SOD1 Superoxide dismutase, Salmo salar [Q3ZLR1]

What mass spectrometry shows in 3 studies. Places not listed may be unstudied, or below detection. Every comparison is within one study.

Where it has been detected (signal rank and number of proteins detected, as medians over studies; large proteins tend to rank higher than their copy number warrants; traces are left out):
* foodcrust; no. 22 of 190 (1 study)
* medulla oblongata; no. 980 of 9100 (1 study)
* skin mucus; no. 340 of 860 (1 study)
* cerebellum; no. 1200 of 9300 (1 study)
* telencephalon; no. 1200 of 9700 (1 study)
* optic tectum; no. 1400 of 9400 (1 study)
* pituitary gland; no. 2200 of 9400 (1 study)